# Sus scrofa HDAC6 – Histone deacetylase 6

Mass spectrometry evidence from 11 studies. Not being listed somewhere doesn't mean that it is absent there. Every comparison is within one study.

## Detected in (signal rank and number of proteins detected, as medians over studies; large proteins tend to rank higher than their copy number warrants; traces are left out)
kidney; #410 of 3300 (1 study)
pituitary gland; #1500 of 6400 (1 study)
liver; #2300 of 5600 (1 study)
duodenum; #1800 of 3500 (1 study)
right ventricle; #2700 of 5000 (1 study)
left ventricle; #2800 of 5000 (1 study)
pancreas; #3300 of 6500 (2 studies, 2700 to 3900)
left atrium; #3000 of 5200 (1 study)
right atrium; #3000 of 5200 (1 study)
caudate nucleus; #3400 of 5100 (1 study)
pancreatic ductal organoids; #5600 of 8300 (1 study)

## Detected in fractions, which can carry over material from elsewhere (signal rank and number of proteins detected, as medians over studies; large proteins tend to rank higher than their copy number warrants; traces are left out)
kidney, cytosol; #290 of 1600 (1 study)

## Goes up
6 months vs 0 months old, large-body Lijiang pigs, in longissimus dorsi muscle of large-body Lijiang pigs: 1.5x (n=3)